**Mus musculus Tnr Tenascin-R [Q8BYI9]**

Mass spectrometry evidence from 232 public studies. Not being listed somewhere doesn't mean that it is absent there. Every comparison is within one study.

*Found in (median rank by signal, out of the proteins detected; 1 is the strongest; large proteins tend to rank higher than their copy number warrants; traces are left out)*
  medial prefrontal cortex [no. 59 of 2400 (1 study)]
  thalamus [no. 110 of 5200 (2 studies, 95 to 120)]
  prefrontal cortex [no. 120 of 5600 (4 studies, 97 to 280)]
  corpus callosum [no. 120 of 5100 (2 studies, 92 to 140)]
  dentate gyrus [no. 110 of 3800 (2 studies, 61 to 150)]
  frontal cortex [no. 120 of 4200 (3 studies, 110 to 430)]
  hippocampus [no. 140 of 4100 (48 studies, middle half 100 to 220)]
  cerebral cortex [no. 160 of 4500 (15 studies, middle half 84 to 250)]
  ventral tegmental area [no. 140 of 3200 (1 study)]
  medial forebrain bundle [no. 110 of 1500 (1 study)]
  ventral mesencephalon [no. 120 of 1500 (1 study)]
  spinal cord [no. 180 of 3300 (6 studies, 94 to 560)]
  hippocampal slice culture [no. 130 of 1800 (1 study)]
  brain [no. 210 of 4400 (48 studies, middle half 110 to 350)]
  nucleus accumbens [no. 130 of 1700 (4 studies, 110 to 270)]
  caudate putamen [no. 120 of 1500 (1 study)]
  striatum [no. 220 of 4700 (11 studies, middle half 170 to 280)]
  motor cortex [no. 160 of 2100 (1 study)]
  midbrain [no. 260 of 5100 (1 study)]
  cortex [no. 190 of 2500 (5 studies, 110 to 1700)]
  hypothalamus [no. 240 of 3900 (9 studies, middle half 160 to 370)]
  olfactory bulb [no. 240 of 3600 (3 studies, 190 to 670)]
  dentate gyrus granule cell layer [no. 340 of 3700 (1 study)]
  hippocampal CA pyramidal cell layer [no. 350 of 3800 (1 study)]
  hippocampal graft (Homo sapiens with Mus musculus) [no. 510 of 7600 (1 study)]
  cerebellum [no. 370 of 3500 (12 studies, middle half 190 to 510)]
  brainstem [no. 450 of 5000 (2 studies, 250 to 650)]
  retina [no. 590 of 3800 (14 studies, middle half 440 to 820)]
  neural retina [no. 880 of 6200 (2 studies, 810 to 950)]
  cerebral microvessels [no. 660 of 2300 (1 study)]
  circle of Willis [no. 880 of 4000 (1 study)]
  mixed forebrain culture [no. 870 of 3300 (1 study)]
  cortical cultures [no. 1400 of 4200 (1 study)]
  naive CD4+ T cells [no. 1400 of 3800 (1 study)]
  cortical neurons [no. 1800 of 5800 (4 studies, 1400 to 4700)]
  cerebrospinal fluid [no. 1100 of 2100 (2 studies, 1000 to 1100)]
  hippocampal neurons [no. 2100 of 7300 (2 studies, 2000 to 2200)]
  dorsal root ganglion [no. 2200 of 6600 (2 studies, 1500 to 3000)]
  astrocytes [no. 2300 of 6200 (1 study)]
  pancreatic islets [no. 3100 of 8400 (3 studies, 2800 to 3500)]
  primary neurons [no. 3600 of 9200 (1 study)]
  forebrain [no. 2600 of 4700 (2 studies, 110 to 5200)]
  cortico-hippocampal neurons [no. 2500 of 3800 (1 study)]
  microglia [no. 3700 of 6800 (4 studies, 2000 to 4300)]
  spinal cord macrophages [no. 4800 of 8400 (1 study)]

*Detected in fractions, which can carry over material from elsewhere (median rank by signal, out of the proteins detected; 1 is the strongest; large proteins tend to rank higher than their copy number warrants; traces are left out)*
  cerebral cortex, synaptic fraction [no. 45 of 1700 (1 study)]
  cerebral cortex, cytosol [no. 110 of 8200 (1 study)]
  brain, ribosomes [no. 28 of 340 (1 study)]
  hippocampus, cytosol [no. 140 of 7800 (1 study)]
  spinal cord, insoluble fraction [no. 100 of 3800 (1 study)]
  brain, amyloid plaques [no. 46 of 610 (1 study)]
  brain, nucleus [no. 130 of 3100 (1 study)]
  primary neurons, secretome [no. 26 of 97 (1 study)]
  brain, synaptoneurosomes [no. 180 of 4300 (1 study)]
  cerebral cortex, synaptosomes [no. 230 of 6400 (2 studies, 200 to 260)]
  striatum, synaptosomes [no. 200 of 4300 (2 studies, 180 to 210)]
  cortical cultures, culture medium [no. 150 of 2500 (1 study)]
  cerebral cortex, synaptoneurosomes [no. 240 of 5500 (2 studies, 210 to 280)]
  hippocampus, soluble fraction [no. 130 of 1500 (1 study)]
  hippocampus, synaptic membranes [no. 190 of 2900 (1 study)]
  cerebellum, synaptic membranes [no. 200 of 3000 (1 study)]
  prefrontal cortex, synaptic membranes [no. 210 of 3100 (1 study)]
  hippocampus, synaptosomes [no. 240 of 3900 (6 studies, 150 to 490)]
  brain, extracellular vesicles [no. 130 of 1200 (4 studies, 82 to 150)]
  brain, synaptic vesicles [no. 230 of 3100 (1 study)]
  frontal cortex, synaptosomes [no. 220 of 2800 (1 study)]
  striatum, synaptic membranes [no. 230 of 3000 (1 study)]
  brain, mitochondria [no. 210 of 2400 (1 study)]
  hippocampus, FACS-sorted mossy fiber synaptosomes [no. 240 of 2400 (1 study)]
  brain, RNA-bound proteins (XRNAX) [no. 130 of 670 (1 study)]
  brain, membranes [no. 350 of 3900 (3 studies, 220 to 430)]
  hippocampus, plaque penumbra 2 [no. 120 of 440 (1 study)]
  brain, myelin [no. 210 of 1300 (2 studies, 39 to 390)]
  primary neurons, culture medium [no. 130 of 470 (1 study)]
  retina, membranes [no. 380 of 4200 (1 study)]
  inferior colliculus, synaptosome-enriched P2 fraction [no. 420 of 4700 (1 study)]
  brain, pericentric heterochromatin [no. 360 of 2800 (1 study)]
  striatum, crude synaptosomes [no. 200 of 830 (1 study)]
  forebrain, integral membranes [no. 310 of 1900 (1 study)]
  forebrain excitatory neurons, nucleus [no. 410 of 2100 (1 study)]
  brain, synaptosomes [no. 390 of 1800 (1 study)]
  brain and spinal cord, myelin [no. 610 of 4400 (1 study)]
  cortical cultures, culture medium (Mus musculus with Human alphaherpesvirus 1) [no. 490 of 2600 (1 study)]
  synaptosomes [no. 530 of 3000 (1 study)]

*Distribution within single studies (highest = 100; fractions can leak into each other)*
  telencephalon 100, cerebellum 84, spleen 24, lung 18, down to liver 11
  brain 100, liver 9, kidney 8
  brain 100, liver 16, kidney 15
  dorsal spinal cord 100, dorsal root ganglion 15, paw skin 14, sciatic nerve 9

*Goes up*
  aged vs postnatal day 25, in brain of mice: 2.2x (n=3)
  4 weeks vs 1 week of age, in brain of C57BL/6J mice: 6.7x (n=9)
  P0 vs E17, in neocortex lysate of CD-1 mice: 3.8x (n=3)

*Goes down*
  beta-cell Vps41 knockout vs floxed control, in pancreatic islets of female mice: 1.8x (n=3)

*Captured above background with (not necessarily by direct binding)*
  photosensitizer compound 2 vs control compound, in cerebellum homogenates of 5-week-old mice: 8.8x (n=3)
  anti-IgLON5 antibody-induced IgLON5 cluster proximity labeling vs control IgG labeling, in primary hippocampal neurons from wild-type neonatal mice cultured to DIV12, biotinylated by antibody-guided proximity labeling: 6x (n=4)

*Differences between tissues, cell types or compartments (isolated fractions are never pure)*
  MDVs vs parental mitochondria, PINK1 wild-type, in Mus musculus brain: 6.4x lower (n=3)
  brain capillary fraction vs whole brain lysate, in Mus musculus: 9.3x lower (n=4)
  isolated brain endothelial cells vs full brain tissue, in Mus musculus: 250x lower (n=4)
  dorsal spinal cord vs dorsal root ganglia, in Mus musculus: 5.7x higher (n=6)
  kidney vs brain, in Mus musculus: 12x lower (n=2)
  kidney vs brain, in Mus musculus: 6.6x lower (n=2)
  liver vs brain, in Mus musculus: 11x lower (n=2)
  liver vs brain, in Mus musculus: 6.3x lower (n=2)